== P33monox (Putative monooxygenase p33MONOX), Mus musculus ==

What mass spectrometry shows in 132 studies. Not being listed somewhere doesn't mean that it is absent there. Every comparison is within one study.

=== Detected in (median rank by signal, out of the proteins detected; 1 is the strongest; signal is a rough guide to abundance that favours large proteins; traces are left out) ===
  astrocytes  no. 1600 of 6200 (1 study)
  kidney  no. 2200 of 5900 (13 studies, middle half 1600 to 2800)
  glomerulus  no. 2500 of 7400 (2 studies, 2300 to 2700)
  cortex  no. 2400 of 6700 (1 study)
  spinal cord stem cell cultures  no. 2100 of 4900 (1 study)
  muscle  no. 1700 of 3500 (2 studies, 1300 to 2200)
  microglia  no. 2700 of 6700 (4 studies, 1800 to 3400)
  midbrain  no. 2400 of 5100 (1 study)
  testis  no. 3200 of 8400 (3 studies, 3100 to 3200)
  prefrontal cortex  no. 2800 of 6400 (1 study)
  kidney tubules  no. 2800 of 6100 (2 studies, 2000 to 3600)
  skeletal muscle  no. 2200 of 3700 (2 studies, 1900 to 2400)
  glomeruli  no. 3700 of 9700 (1 study)
  spermatocytes  no. 3300 of 7000 (1 study)
  brain  no. 3000 of 6100 (17 studies, middle half 2800 to 3700)
  embryonic cerebral cortex  no. 2900 of 5300 (1 study)
  retina  no. 3000 of 5400 (6 studies, 760 to 5100)
  hypothalamus  no. 3200 of 6300 (3 studies, 3000 to 4300)
  cortical neurons  no. 3300 of 6500 (4 studies, 2200 to 4200)
  quadriceps muscle  no. 2700 of 4200 (2 studies, 1900 to 3500)
  Th17 cells  no. 3300 of 6000 (1 study)
  brain endothelial cells  no. 3600 of 7200 (1 study)
  lung fibroblasts  no. 3600 of 7100 (1 study)
  cerebellum  no. 3600 of 6500 (4 studies, 3300 to 4100)
  pancreatic islets  no. 3800 of 7200 (4 studies, 2800 to 4000)
  heart  no. 3100 of 4800 (3 studies, 1700 to 3300)
  colon epithelium (Mus musculus with Citrobacter rodentium)  no. 3600 of 6300 (1 study)
  frontal cortex  no. 2900 of 4200 (1 study)
  colon epithelial cells  no. 3900 of 7300 (2 studies, 3500 to 4300)
  pancreas  no. 4000 of 7400 (2 studies, 3200 to 4800)
  cerebral cortex  no. 3900 of 6900 (6 studies, 2600 to 4500)
  primary neurons  no. 4500 of 9200 (1 study)
  hippocampus  no. 3800 of 6300 (12 studies, middle half 3000 to 4200)
  striatum  no. 4000 of 6700 (4 studies, 2700 to 4600)
  spermatogonia  no. 4200 of 7300 (1 study)
  skin fibroblasts  no. 3600 of 5400 (1 study)
  sciatic nerve  no. 4200 of 6700 (4 studies, 2500 to 4700)
  embryonic fibroblasts  no. 4300 of 6700 (1 study)
  diaphragm  no. 4200 of 6100 (1 study)
  gonadal adipose tissue  no. 4300 of 6400 (1 study)
  forebrain  no. 4700 of 7600 (1 study)
  brown adipose tissue  no. 4200 of 6000 (3 studies, 2200 to 5300)
  embryonic stem cells  no. 4600 of 6800 (5 studies, 1700 to 5700)
  large intestine  no. 4800 of 7300 (1 study)
  stomach  no. 5000 of 7700 (1 study)
  lung  no. 4800 of 7000 (7 studies, 1400 to 5500)
  hippocampal neurons  no. 5200 of 8000 (1 study)
  dorsal root ganglion  no. 5100 of 7600 (2 studies, 3500 to 6800)
  intestine  no. 5400 of 8000 (1 study)
  subcutaneous adipose tissue  no. 5600 of 8700 (1 study)
  visceral adipose tissue  no. 5600 of 8700 (1 study)
  BV-2 cells  no. 5600 of 8100 (1 study)

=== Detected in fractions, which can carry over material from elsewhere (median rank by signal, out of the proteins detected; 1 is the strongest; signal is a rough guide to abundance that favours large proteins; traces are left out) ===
  kidney, mitochondria  no. 440 of 1600 (1 study)
  kidney, nuclear extract  no. 2000 of 7200 (1 study)

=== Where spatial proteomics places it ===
  mitochondrion (UniProt gives cytoplasm)  cortical neurons

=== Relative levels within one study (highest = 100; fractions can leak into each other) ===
  kidney 100, brain 49, liver 25
  kidney 100, skeletal muscle 44, brain 40, heart 30, down to stomach 17

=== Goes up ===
  splenic follicular B cells from mice, sorted and activated in culture with anti-IgM and IL-4 for 24 h | Myc knockout vs control | 2.2x (n=3)
  brain of C57BL/6J mice | 4 weeks vs 1 week of age | 1.6x (n=9)
  brown adipose tissue of adult mice | germline Ucp1 knockout vs wild type | 1.4x (n=8)
  mouse EPP2 pancreatic cancer cells with doxycycline-induced Cas9 | Elp3 knockout vs control, both with 50 nM rapamycin | 1.7x (n=5)
  ultrapure mitochondria isolated from hearts of 11-week-old mice | Ssbp1 knockout vs control | 1.9x (n=5)
  ultrapure mitochondria isolated from hearts of 17-week-old mice | Ssbp1 knockout vs control | 1.6x (n=5)
  kidney of C57BL/6J mice | 4 weeks vs 1 week of age | 2.4x (n=10)
  liver of male C57BL/6 mice | NPLC0393 vs no NPLC0393, both with CCl4 | 1.7x (n=3)
  cultured primary mouse mast cells | IL-4 vs untreated | 1.9x (n=4)
  cultured primary mouse mast cells | IgE and IL-4 vs untreated | 1.7x (n=4)
  subcutaneous white adipose tissue of male C57BL/6J mice | cold (5 °C) vs thermoneutral (30 °C), 3 weeks | 1.6x (n=5)

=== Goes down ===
  B cells purified from lymph nodes of adult C57BL/6 mice | anti-CD40 (40 h) vs naive | 3.9x (n=3)
  B cells purified from lymph nodes of adult C57BL/6 mice | anti-IgM (40 h) vs naive | 5x (n=3)
  B cells purified from lymph nodes of adult C57BL/6 mice | anti-IgM + anti-CD40 (40 h) vs naive | 3.2x (n=3)
  B cells purified from lymph nodes of adult C57BL/6 mice | anti-IgM + anti-CD40 + IL-4 (40 h) vs naive | 2.2x (n=3)
  EpCAM+ colonic epithelial cells sorted from distal colon of C57BL/6 mice | wild-type C. rodentium-attached cells (6 dpi) vs uninfected | 2.4x (n=3)
  EpCAM+ colonic epithelial cells sorted from distal colon of C57BL/6 mice | CRM12 C. rodentium-attached cells (6 dpi) vs uninfected | 1.8x (n=3)
  EpCAM+ colonic epithelial cells sorted from distal colon of C57BL/6 mice | C. rodentium-attached vs non-attached cells, CRM12 infection at 6 dpi | 1.4x (n=3)
  kidney of male mice | ischemia-reperfusion injury vs sham, both on control diet | 2x (n=3)
  Lin-negative leukemia stem cells sorted from spleens of leukemic mice | Slc6a6 (TauT) knockout vs wild type | 1.7x (n=5)
  pancreas of mice | cerulein-induced acute pancreatitis vs sham | 1.8x (n=6)
  primary hepatocytes isolated from liver of adult male C57BL/6NTac mice and 2D-cultured vs liver of adult male C57BL/6NTac mice | 24 h 2D culture of primary hepatocytes vs whole liver | quantified only in Liver (n=8)
  sciatic nerve of 4-week-old male mice | spared nerve injury vs sham surgery, 14 days after | 1.5x (n=6)

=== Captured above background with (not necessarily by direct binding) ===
  biotin-phenol proximity-labeled streptavidin pull-downs from AAV-infected primary mouse cortical neurons | APEX2-CDK3 proximity labeling vs control AAV | 3.7x (n=3)

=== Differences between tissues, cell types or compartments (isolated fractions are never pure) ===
  Mus musculus | kidney vs brain | 2x higher (n=2)
  Mus musculus nuclear extract | kidney vs liver, ZT4 | 27x higher (n=3)
  Mus musculus nuclear extract | kidney vs liver, ZT7 | 8.2x higher (n=3)
  Mus musculus nuclear extract | kidney vs liver, ZT10 | 7.8x higher (n=3)
  Mus musculus | liver vs brain | 2x lower (n=2)

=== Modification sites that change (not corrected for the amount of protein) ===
  S171 phosphorylation (Q9DBN4): mouse 3T3-L1 adipocytes differentiated in culture | insulin (100 nM, 10 min) vs no insulin, in antimycin A-treated cells | 6.5x lower (n=4)
  S174 phosphorylation (Q9DBN4): mouse 3T3-L1 adipocytes differentiated in culture | insulin (100 nM, 10 min) vs no insulin, in control cells | 5.5x lower (n=6)
  S174 phosphorylation (Q9DBN4): mouse 3T3-L1 adipocytes differentiated in culture | dexamethasone vs untreated, both unstimulated | 3.2x lower (n=4)
  S183 phosphorylation (Q9DBN4): mouse 3T3-L1 adipocytes differentiated in culture | insulin (100 nM, 10 min) vs no insulin, in control cells | 4.1x lower (n=6)
  S183 phosphorylation (Q9DBN4): mouse 3T3-L1 adipocytes differentiated in culture | insulin (100 nM, 10 min) vs no insulin, in MPQ-treated cells | 3.7x lower (n=4)
  S183 phosphorylation (Q9DBN4): mouse 3T3-L1 adipocytes differentiated in culture | insulin (100 nM, 10 min) vs no insulin, in antimycin A-treated cells | 4.1x lower (n=4)
  S183 phosphorylation (Q9DBN4): mouse 3T3-L1 adipocytes differentiated in culture | dexamethasone vs untreated, both unstimulated | 3.8x lower (n=4)
  S183 phosphorylation (Q9DBN4): mouse NMuMG mammary epithelial cells stably expressing the indicated construct | Fgfr2 lacking exon 18 overexpression vs GFP | 1.9x higher (n=4)
  T175 phosphorylation (Q9DBN4): mouse 3T3-L1 adipocytes differentiated in culture | chronic insulin vs untreated, both insulin-stimulated | 1.7x higher (n=4)